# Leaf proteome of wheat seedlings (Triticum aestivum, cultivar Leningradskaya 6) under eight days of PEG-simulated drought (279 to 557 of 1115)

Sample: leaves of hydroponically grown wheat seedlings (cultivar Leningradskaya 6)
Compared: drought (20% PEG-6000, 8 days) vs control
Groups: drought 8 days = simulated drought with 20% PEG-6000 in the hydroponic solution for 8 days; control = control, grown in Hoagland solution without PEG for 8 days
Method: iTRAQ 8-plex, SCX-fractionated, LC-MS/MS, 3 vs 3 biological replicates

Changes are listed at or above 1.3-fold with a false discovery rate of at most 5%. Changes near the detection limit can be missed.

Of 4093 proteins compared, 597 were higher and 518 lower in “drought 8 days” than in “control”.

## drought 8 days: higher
id,accession,name,factor
XTH,Q41542,Probable xyloglucan endotransglucosylase/hydrolase,1.8-fold
TRAES_3BF070600020CFD_c1,W5D700,Subtilisin-chymotrypsin inhibitor-2A,1.8-fold
LOC123062407,A0A3B6EPI4,RanBP2-type domain-containing protein,1.8-fold
LOC123171566,W5HZE9,AAA+ ATPase domain-containing protein,1.8-fold
LOC123180973,A0A3B5ZTI0,DUF1338 domain-containing protein,1.8-fold
LOC123153030,A0A3B6RD65,Uncharacterized protein,1.8-fold
A0A3B5ZZA0,A0A3B5ZZA0,Hyaluronan/mRNA-binding protein domain-containing protein,1.8-fold
LOC123063260,A0A3B6EPN2,glutathione transferase,1.8-fold
LOC123187065,A0A3B6AQ47,Stress-response A/B barrel domain-containing protein,1.8-fold
LOC543156,A0A3B6PH25,Tyrosinase copper-binding domain-containing protein,1.8-fold
LOC123103401,A0A3B6KEK6,enoyl-[acyl-carrier-protein] reductase (NADH),1.8-fold
LOC123191172,A0A3B6B862,Peroxidase,1.8-fold
A0A3B6RG09,A0A3B6RG09,Glycine-rich protein,1.8-fold
A0A3B6TC30,A0A3B6TC30,Uncharacterized protein,1.8-fold
LOC123088334,D3K1B4,Ozone-responsive stress-related protein,1.8-fold
LOC123052837,A0A3B6C5E1,MD-2-related lipid-recognition domain-containing protein,1.8-fold
A0A3B6N159,A0A3B6N159,Uncharacterized protein,1.8-fold
CAMPLR22A2D_LOCUS2370,A0A1D6DFP1,Genome assembly chromosome: II,1.8-fold
A0A3B6MXY1,A0A3B6MXY1,Cupin type-1 domain-containing protein,1.8-fold
LOC123043755,A0A3B6C0I5,Photosystem I reaction center subunit N chloroplastic,1.8-fold
TRAES_3BF167600010CFD_c1,W5D1Z1,Uncharacterized protein,1.8-fold
LOC123087122,A0A3B6HWQ3,Phytocyanin domain-containing protein,1.8-fold
ARP1,A0A0M3LQU0,Auxin-repressed protein,1.8-fold
LOC123045882,A0A3B6C8Z7,chitinase,1.8-fold
LOC123097574,A0A3B6JK81,Ycf54-like protein,1.8-fold
psbF,P60125,Cytochrome b559 subunit beta,1.8-fold
wrsi5-1,Q6QAX7,Bowman-Birk serine protease inhibitors family domain-containing protein,1.8-fold
LOC123128248,A0A3B5YXK3,Nucleoside diphosphate kinase,1.8-fold
LOC123096013,A0A3B6JE67,SCP domain-containing protein,1.8-fold
LOC123187477,A0A3B6ASB8,Ubiquinol-cytochrome c reductase complex 6.7 kDa protein,1.8-fold
LOC123160661,A0A3B6SD56,Dirigent protein,1.8-fold
LOC123169885,A0A3B6TGW7,Aldehyde dehydrogenase domain-containing protein,1.8-fold
LOC123095571,A0A3B6JC73,PsbP C-terminal domain-containing protein,1.8-fold
LOC123045698,A0A3B6C8D5,Peroxidase,1.8-fold
LOC123168888,A0A1D6BQY9,Tubulin beta chain,1.8-fold
LOC123106162,A0A3B6KV66,Uncharacterized protein,1.8-fold
LOC123089755,A0A3B6IY24,Uncharacterized protein,1.8-fold
A0A3B6HZM4,A0A3B6HZM4,Photosystem II reaction center Psb28 protein,1.8-fold
A0A3B6DPL3,A0A3B6DPL3,Peroxidase,1.8-fold
LOC123045005,A0A3B6C5F2,PSI-K,1.8-fold
LSM3,W4ZQT9,U6 snRNA-associated Sm-like protein LSm3,1.8-fold
LOC123076987,A0A3B6GQC0,Vesicle-fusing ATPase,1.8-fold
TRAES_3BF090100130CFD_c1,W5D509,Photosystem II reaction center Psb28 protein,1.8-fold
LOC101290632,A0A3B6UBJ8,Nascent polypeptide-associated complex subunit beta,1.8-fold
LOC123095584,W5ET85,Class 2 transcription repressor beta subunit,1.8-fold
LOC123085784,A0A3B6HRA6,Photosystem II repair protein PSB27-H1 chloroplastic,1.7-fold
LOC123181337,A0A3B5ZTA5,Methionine gamma-lyase,1.7-fold
CAMPLR22A2D_LOCUS3646,A0A2X0TY93,Genome assembly chromosome: II,1.7-fold
A0A3B6MNI6,A0A3B6MNI6,Uncharacterized protein,1.7-fold
LOC123171591,A0A3B6TNU5,Thylakoid lumenal 16.5 kDa protein chloroplastic,1.7-fold
TaMDC1,Q1XHC6,Cysteine proteinase inhibitor,1.7-fold
LOC123076910,A0A3B6GKE8,Peptidase A1 domain-containing protein,1.7-fold
A0A3B6UBU1,A0A3B6UBU1,C2 domain-containing protein,1.7-fold
LOC542883,Q7FT21,Thioredoxin,1.7-fold
LOC123180060,A0A3B5ZND3,7 8-dihydroneopterin aldolase,1.7-fold
A0A3B6INL0,A0A3B6INL0,CBS domain-containing protein,1.7-fold
A0A3B6SQD4,A0A3B6SQD4,Translation machinery associated TMA7,1.7-fold
LOC123054822,A0A3B6DKY2,Molybdopterin biosynthesis protein CNX1,1.7-fold
LOC123046986,A0A3B6CE96,Molybdopterin biosynthesis protein CNX1,1.7-fold
LOC123123318,A0A3B5YXD9,Thylakoid lumenal 17.4 kDa protein chloroplastic,1.7-fold
TRAES_3BF058900010CFD_c1,W5D637,Uncharacterized protein,1.7-fold
CAMPLR22A2D_LOCUS2925,W5BEP1,ATP synthase subunit d mitochondrial,1.7-fold
LOC123054223,A0A3B5Y269,Uncharacterized protein,1.7-fold
LOC542903,A0A3B5XUE8,7 8-dihydroneopterin aldolase,1.7-fold
LOC123105734,A0A3B6KTA7,Thylakoid soluble phosphoprotein TSP9,1.7-fold
LOC123142935,A0A3B6QB74,Lipoxygenase,1.7-fold
LOC123103589,A0A3B6KIJ3,Uncharacterized protein,1.7-fold
LOC123190851,A0A3B6B7P9,Lipoxygenase,1.7-fold
ltp9.7d,Q2PCB7,Non-specific lipid-transfer protein,1.7-fold
LOC123112729,A0A3B6LQN6,Twin-arginine translocation signal domain-containing protein,1.7-fold
TRAES_3BF087500010CFD_c1,W5D5R6,Cold induced protein,1.7-fold
LOC123060545,A0A3B6EDM6,DNA/RNA-binding protein Alba-like domain-containing protein,1.7-fold
LOC123161995,A0A3B6SK26,Thylakoid lumenal 16.5 kDa protein chloroplastic,1.7-fold
TRAES_3BF152900030CFD_c1,W5CRM8,RRM domain-containing protein,1.7-fold
LOC123079970,A0A3B6H2Q3,Extradiol ring-cleavage dioxygenase class III enzyme subunit B domain-containing protein,1.7-fold
LOC123128587,W5GWI9,SCP2 domain-containing protein,1.7-fold
LOC123189252,A0A3B6AZX2,PsbP C-terminal domain-containing protein,1.7-fold
LOC123063556,A0A3B6ESF0,Ubiquitin-fold modifier 1,1.7-fold
LOC123052260,W5C2Z7,NADH dehydrogenase [ubiquinone] iron-sulfur protein 4 mitochondrial,1.7-fold
A0A3B6LLW3,A0A3B6LLW3,50S ribosomal protein L32 chloroplastic,1.7-fold
LOC123089437,A0A3B6IWF0,Glutathione transferase,1.7-fold
LOC123047687,A0A3B5XYZ9,Thylakoid lumenal 17.4 kDa protein chloroplastic,1.7-fold
A0A3B6LWN3,A0A3B6LWN3,Alpha-mannosidase,1.7-fold
LOC123128271,A0A3B6NT97,Rhodanese domain-containing protein,1.7-fold
LOC123097498,W5EL62,40S ribosomal protein S21,1.7-fold
LOC123072409,A0A3B6G097,Glucan endo-1 3-beta-D-glucosidase,1.6-fold
LOC123047143,A0A3B6CF36,AB hydrolase-1 domain-containing protein,1.6-fold
LOC100415882,A0A3B6RKE8,Glyceraldehyde-3-phosphate dehydrogenase,1.6-fold
LOC123092236,A0A3B6IPG9,Ycf54-like protein,1.6-fold
LOC123098360,A0A3B6JNT4,Uncharacterized protein,1.6-fold
LOC123092225,A0A3B6ISQ8,ABC transporter domain-containing protein,1.6-fold
LOC123139873,A0A3B6PSD3,CBS domain-containing protein,1.6-fold
WCSP2,Q75QN9,Cold shock domain protein 2,1.6-fold
LOC123090584,A0A3B6IMR5,VOC domain-containing protein,1.6-fold
LOC123120361,A0A3B6MPD0,Peroxidase,1.6-fold
LOC543002,A0A3B5ZPL5,glutathione transferase,1.6-fold
LOC123045916,A0A3B6CBK4,PsbP C-terminal domain-containing protein,1.6-fold
A0A3B6LJ30,A0A3B6LJ30,ACT domain-containing protein ACR,1.6-fold
LOC123121360,A0A3B6MRH1,Uncharacterized protein,1.6-fold
LOC123077759,A0A3B6GQ54,Heme-binding protein 2,1.6-fold
LOC123187058,A0A3B5XTK1,Uncharacterized protein,1.6-fold
CS66,P46526,Cold shock protein CS66,1.6-fold
LOC123046712,A0A3B5XZG7,Prefoldin subunit 5,1.6-fold
LOC543402,A0A3B6NRY7,Dehydrin,1.6-fold
LOC123080685,Q5EI64,Pyrroline-5-carboxylate reductase,1.6-fold
LOC123113592,A0A3B6LT63,MD-2-related lipid-recognition domain-containing protein,1.6-fold
LOC123191228,A0A3B6B8T0,30S ribosomal protein S17 chloroplastic,1.6-fold
LOC123163220,A0A3B6SGR0,Probable alanine--tRNA ligase chloroplastic,1.6-fold
LOC100415848,A0A3B6SKJ2,Purple acid phosphatase,1.6-fold
LOC123128556,A0A3B6NVB8,inorganic diphosphatase,1.6-fold
LOC123134978,A0A3B5Z0Q3,Uncharacterized protein,1.6-fold
LOC123113028,A0A3B6LS14,Cupin type-1 domain-containing protein,1.6-fold
LOC100270662,B6UZ79,Ferritin,1.6-fold
LOC123097814,A0A3B6JL78,L-ascorbate peroxidase,1.6-fold
LOC123121047,A0A3B6MQC5,GrpE protein homolog,1.6-fold
PGR5,H9C8A6,Proton gradient regulation 5,1.6-fold
LOC123157715,A0A3B6SRN0,peptidylprolyl isomerase,1.6-fold
LOC123052538,A0A3B6DBD8,Protein LHCP TRANSLOCATION DEFECT,1.6-fold
LOC123078726,A0A3B6GUD0,50S ribosomal protein L12 chloroplastic,1.6-fold
CAMPLR22A2D_LOCUS577,A0A2X0S089,Lactoylglutathione lyase,1.6-fold
LOC123047197,A0A3B6CF89,Lipoxygenase,1.6-fold
A0A3B6KP84,A0A3B6KP84,Cytochrome b-c1 complex subunit 7,1.6-fold
LOC123124787,A0A3B6MRN8,SHSP domain-containing protein,1.6-fold
LOC123182964,A0A3B6A0B6,Ketoreductase domain-containing protein,1.6-fold
LOC123182800,A0A3B6A021,Uncharacterized protein,1.6-fold
LOC123191454,A0A3B5XVY0,REF/SRPP-like protein,1.6-fold
LOC123070399,A0A3B6FSE7,Germin-like protein,1.6-fold
LOC780658,A0A1D6D0M4,Uncharacterized protein,1.6-fold
LOC123157702,W5HPX8,Small nuclear ribonucleoprotein E,1.6-fold
LOC123182872,A0A3B5ZZW2,VIP1 protein,1.6-fold
CAMPLR22A2D_LOCUS1416,W5B080,Genome assembly chromosome: II,1.6-fold
CAMPLR22A2D_LOCUS2508,A0A1D5UGI9,Genome assembly chromosome: II,1.6-fold
A0A3B6RCH9,A0A3B6RCH9,Uncharacterized protein,1.6-fold
LOC123079749,A0A3B6GYN9,NADP-dependent oxidoreductase domain-containing protein,1.6-fold
LOC123102010,A0A3B6KAJ8,RRM domain-containing protein,1.6-fold
LOC123092881,A0A3B6IV15,Maf-like protein,1.6-fold
LOC123145507,A0A3B5Z3Y8,Photosystem I reaction center subunit VI chloroplastic,1.6-fold
LOC123189449,A0A3B6B1E4,Prohibitin,1.6-fold
LOC123103112,A0A3B5YR17,CHCH domain-containing protein,1.6-fold
LOC123051678,A0A3B6D7W2,Ketoreductase domain-containing protein,1.6-fold

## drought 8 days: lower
gene,accession,description,factor
LOC123104909,A0A3B6KP49,Pyruvate dehydrogenase E1 component subunit beta,1.6-fold
LOC123110908,A0A3B6LIH1,Protein RETICULATA-RELATED 1 chloroplastic,1.6-fold
LOC123104638,A0A3B6KK71,PCI domain-containing protein,1.6-fold
LOC123044554,A0A3B6C6E5,Chlorophyll a-b binding protein chloroplastic,1.6-fold
LOC123183122,A0A1D5SRX8,60S ribosomal protein L18a,1.6-fold
TRAES_3BF013000100CFD_c1,A0A077S424,Protein CHLOROPLAST ENHANCING STRESS TOLERANCE chloroplastic,1.6-fold
LOC123189925,A0A3B6B1T9,Elongation factor G chloroplastic,1.6-fold
CAMPLR22A2D_LOCUS3055,W5BUR9,L-ascorbate peroxidase,1.6-fold
LOC123077164,A0A3B6FG04,Membrane insertase YidC/Oxa/ALB C-terminal domain-containing protein,1.6-fold
LOC123154067,A0A3B6R6Z4,Dipeptidylpeptidase IV N-terminal domain-containing protein,1.6-fold
LOC123105710,A0A3B6KST8,Ras-related protein Rab11C,1.6-fold
LOC123182643,A0A1D5SB94,Ras-related protein Rab7,1.6-fold
FBA8,W5FL09,Fructose-bisphosphate aldolase,1.6-fold
LOC123078699,A0A3B6GTN8,Long-chain-fatty-acid--CoA ligase,1.6-fold
CAMPLR22A2D_LOCUS2816,A0A2X0S675,Genome assembly chromosome: II,1.6-fold
A0A3B6KKG9,A0A3B6KKG9,Heat shock 70 kDa protein mitochondrial,1.6-fold
TRAES_3BF151800020CFD_c1,W5D238,(bread wheat) hypothetical protein,1.6-fold
LOC123045928,A0A3B6C9B5,Heat shock cognate 70 kDa protein,1.6-fold
LOC123097138,A0A341UJ68,Protein transport protein SEC23,1.6-fold
LOC123122776,A0A3B5YXF5,AB hydrolase-1 domain-containing protein,1.6-fold
LOC123144540,A0A3B6QGE9,Clp R domain-containing protein,1.6-fold
LOC123132659,A0A3B6NPU0,Aminotransferase class I/classII domain-containing protein,1.6-fold
LOC100415847,A0A3B6LG56,MPBQ/MBSQ family SAM-binding methyltransferase profile domain-containing protein,1.6-fold
LOC123145480,A0A3B6QL01,AAA+ ATPase domain-containing protein,1.6-fold
TRAES_3BF117100180CFD_c1,A0A077RRA0,phosphoenolpyruvate carboxylase,1.6-fold
rps4,Q95H61,Small ribosomal subunit protein uS4c,1.6-fold
LOC123121695,W5EWD3,60S ribosomal protein L34,1.6-fold
LOC123165711,A0A3B6RK10,GTP cyclohydrolase II,1.6-fold
TUBA-4A,A4K4Y8,Tubulin alpha chain,1.6-fold
LOC123078832,A0A3B6GU52,Glycine cleavage system P protein,1.6-fold
LOC123096826,A0A3B6JHQ0,Beta-glucosidase-like SFR2 chloroplastic,1.6-fold
LOC123045329,A0A3B6C6Q7,phosphoribosylformylglycinamidine synthase,1.6-fold
LOC123123898,A0A3B6N1J9,Dipeptidylpeptidase IV N-terminal domain-containing protein,1.6-fold
SAP,Q2TN72,Senescence-associated protein,1.6-fold
A0A3B6QKH3,A0A3B6QKH3,Acetolactate synthase,1.6-fold
LOC123179822,A0A3B5ZNM2,methionine S-methyltransferase,1.6-fold
LOC123143460,W5GG94,Cellulose synthase,1.6-fold
LOC123154401,A0A3B6RCW6,Chalcone synthase,1.6-fold
LOC123092576,A0A3B6IS77,NAD(P)-binding domain-containing protein,1.6-fold
LOC123148870,A0A3B6R6T1,Acyl-coenzyme A oxidase,1.6-fold
TaGlb2a,Q1ERG2,Endo-beta-1 3-glucanase,1.6-fold
psbH,P69555,Photosystem II reaction center protein H,1.6-fold
LOC123062759,A0A3B6EM33,Amidophosphoribosyltransferase,1.6-fold
LOC123092520,A0A3B5YYB6,Annexin,1.6-fold
LOC123189063,A0A3B6AZG4,oxoglutarate dehydrogenase (succinyl-transferring),1.6-fold
LOC123092281,A0A3B6ISY5,Endoplasmic reticulum vesicle transporter C-terminal domain-containing protein,1.6-fold
LOC123053889,A0A3B6DGM0,Peroxisomal membrane protein 11-4,1.6-fold
TAA_ctg0661b.00070.1,D8L9Q2,Glucan endo-1 3-beta-glucosidase GII putative expressed,1.6-fold
ndhF,Q95H46,"NAD(P)H-quinone oxidoreductase subunit 5, chloroplastic",1.6-fold
LOC123119305,A0A3B6MKA4,Lipoxygenase,1.5-fold
LOC123123007,A0A3B5YW44,Thioredoxin domain-containing protein,1.5-fold
LOC123102535,A0A3B6KDV3,ATP citrate synthase,1.5-fold
LOC123052630,A0A3B5Y1J5,Importin N-terminal domain-containing protein,1.5-fold
LOC123077209,A0A3B6GQS5,Translocon-associated protein subunit beta,1.5-fold
LOC123181418,A0A3B5ZVC6,Mitogen-activated protein kinase,1.5-fold
LOC123069440,A0A3B6FJJ7,Sugar phosphate transporter domain-containing protein,1.5-fold
LOC542819,A0A3B6NR18,Phenylalanine ammonia-lyase,1.5-fold
LOC123110868,A0A3B6LI44,Histidine kinase/HSP90-like ATPase domain-containing protein,1.5-fold
Cht4,Q9XEN6,chitinase,1.5-fold
LOC123047288,A0A3B6CFV9,S-methyl-5-thioribose kinase,1.5-fold
A0A3B6NLQ9,A0A3B6NLQ9,Calnexin,1.5-fold
LOC123164644,A0A3B6TMV0,Probable alanine--tRNA ligase chloroplastic,1.5-fold
LOC123098306,A0A3B6JKE2,methionine--tRNA ligase,1.5-fold
LOC123122440,A0A3B5YVW2,Chloroplast inner envelope protein,1.5-fold
A0A3B6NRB4,A0A3B6NRB4,RRM domain-containing protein,1.5-fold
TRAES_3BF024700310CFD_c1,A0A077RPU1,Peptidase M50 domain-containing protein,1.5-fold
TRAES_3BF042100190CFD_c1,W5D791,carbamoyl-phosphate synthase (glutamine-hydrolyzing),1.5-fold
LOC123102681,A0A3B6KBW9,Uncharacterized protein,1.5-fold
LOC123166086,A0A3B6TE51,Uridine kinase,1.5-fold
LOC543461,A0A3B6B563,Calcium-dependent protein kinase,1.5-fold
LOC123157072,A0A3B6SLX7,4-hydroxy-4-methyl-2-oxoglutarate aldolase,1.5-fold
LOC123095671,A0A3B6JDL9,ThiC-associated domain-containing protein,1.5-fold
LOC123137711,A0A3B6PPY5,tripeptidyl-peptidase II,1.5-fold
LOC123181867,A0A3B5ZVF1,Uncharacterized protein,1.5-fold
LOC123081042,A0A3B6H4E7,Uncharacterized protein,1.5-fold
PIP2-1,A0A3B6D5N1,Plasma membrane intrinsic protein 2-1,1.5-fold
LOC123088235,A0A3B6I3H8,T-complex protein 1 subunit alpha,1.5-fold
A0A3B6CGK8,A0A3B6CGK8,allantoinase,1.5-fold
LOC123093111,A0A3B6IU93,serine--tRNA ligase,1.5-fold
LOC123102660,A0A3B6KF47,Probable bifunctional methylthioribulose-1-phosphate dehydratase/enolase-phosphatase E1,1.5-fold
LOC123077174,A0A3B6GNC5,Uncharacterized protein,1.5-fold
LOC123102963,W5FAY5,Actin,1.5-fold
LOC123061107,A0A1D5WW05,Pyruvate kinase,1.5-fold
LOC123135981,A0A3B6PH84,Protein LOW PSII ACCUMULATION 2 chloroplastic,1.5-fold
WSSI-2,Q43654,"Starch synthase 1, chloroplastic/amyloplastic",1.5-fold
psbA,P12463,Photosystem II protein D1,1.5-fold
LOC123153596,A0A3B6RFN1,dihydroxy-acid dehydratase,1.5-fold
LOC123054194,A0A3B5Y266,NAD-dependent epimerase/dehydratase domain-containing protein,1.5-fold
LOC123105232,A0A3B6KQ76,Citrate synthase,1.5-fold
LOC123054987,A0A3B6DMR3,Fibronectin type III-like domain-containing protein,1.5-fold
LOC123124674,A0A3B6MRM8,Rhodanese domain-containing protein,1.5-fold
A0A3B6RM38,A0A3B6RM38,Serine/threonine-protein phosphatase,1.5-fold
A0A3B5YUN8,A0A3B5YUN8,Malic enzyme,1.5-fold
rpl2-A,P11534,Large ribosomal subunit protein uL2cz/uL2cy,1.5-fold
LOC123092688,A0A3B5YYP1,Uncharacterized protein,1.5-fold
ha1,P83970,Plasma membrane ATPase,1.5-fold
LOC123095906,A0A3B6HW37,UDP-glucose 6-dehydrogenase,1.5-fold
TAA_ctg0661b.00060.1,D8L9Q1,Glucan endo-1 3-beta-glucosidase GII putative expressed,1.5-fold
CAMPLR22A2D_LOCUS542,W5C8N6,40S ribosomal protein S6,1.5-fold
LOC123169679,A0A3B6TMW9,T-complex protein 1 subunit epsilon,1.5-fold
LOC123123848,A0A3B6N2H4,PCI domain-containing protein,1.5-fold
LOC123060457,A0A3B6ECC5,Uncharacterized protein,1.5-fold
LOC123092050,A0A3B6IQF3,MIF4G domain-containing protein,1.5-fold
LOC123087230,W5EB84,Ribonuclease,1.5-fold
LOC123132344,A0A3B6NNI7,T-complex protein 1 subunit eta,1.5-fold
LOC123115065,A0A3B5YVJ5,Heat shock 70 kDa protein 14,1.5-fold
LOC123102523,W5ECL2,Ribosomal protein L2 C-terminal domain-containing protein,1.5-fold
LOC123043822,A0A3B6C3H5,4-alpha-glucanotransferase,1.5-fold
LOC123051116,A0A3B6D4N0,TATA-binding protein interacting (TIP20) domain-containing protein,1.5-fold
petA,P05151,Cytochrome f,1.5-fold
LOC123167898,A0A1D6CV91,NAD-dependent epimerase/dehydratase domain-containing protein,1.5-fold
LOC123046150,A0A3B6CCP7,Elongation factor G chloroplastic,1.5-fold
LOC123046377,A0A3B6CB11,DUF4704 domain-containing protein,1.5-fold
LOC123191463,A0A3B5XVR5,AIG1-type G domain-containing protein,1.5-fold
TRAES_3BF136000070CFD_c1,A0A077RUC1,beta-galactosidase,1.5-fold
LOC123105191,A0A3B6KQS7,Uncharacterized protein,1.5-fold
LOC123105523,A0A3B6KP75,Rieske domain-containing protein,1.5-fold
LOC123054516,A0A3B6DJL4,AB hydrolase-1 domain-containing protein,1.5-fold
LOC123120015,A0A3B6MNI4,ubiquitinyl hydrolase 1,1.5-fold
LOC123098126,A0A3B6JL75,Transmembrane 9 superfamily member,1.5-fold
LOC123128742,A0A3B6NWI0,Clu domain-containing protein,1.5-fold
CAMPLR22A2D_LOCUS100,W5C3E3,Pyruvate dehydrogenase E1 component subunit alpha,1.5-fold
LOC123056208,A0A3B5Y1R4,AB hydrolase-1 domain-containing protein,1.5-fold
LOC123143799,A0A3B6QBD7,Peroxidase,1.5-fold
TypA1,U3RA73,Tyrosine phosphorylation protein A,1.5-fold
A0A3B6RS53,A0A3B6RS53,ATP synthase protein MI25,1.5-fold
LOC123104990,A0A3B6KPZ2,DUF3700 domain-containing protein,1.5-fold
LOC123105863,A0A3B6KT79,Aconitate hydratase,1.5-fold
A0A3B6SHH5,A0A3B6SHH5,Uncharacterized protein,1.5-fold
LOC123092865,A0A3B6IT96,Coatomer subunit gamma,1.5-fold
CAMPLR22A2D_LOCUS1579,A0A1D5V2G6,40S ribosomal protein SA,1.5-fold
TRAES_3BF048200060CFD_c1,A0A077RUC0,RNA helicase,1.5-fold
LOC123128568,A0A3B6NUV0,Mitochondrial phosphate transporter,1.5-fold
LOC100682431,A0A3B6THW6,Pyruvate phosphate dikinase AMP/ATP-binding domain-containing protein,1.5-fold
A0A3B6KKJ7,A0A3B6KKJ7,NAD-dependent epimerase/dehydratase domain-containing protein,1.5-fold
LOC123149915,A0A3B6REL5,Histone H2A,1.5-fold
A0A3B6IX48,A0A3B6IX48,DEAD-box ATP-dependent RNA helicase 38,1.5-fold
LOC606334,Q5I7L3,Ribosomal protein,1.5-fold
LOC123106070,A0A3B6KUR6,Tubulin beta chain,1.5-fold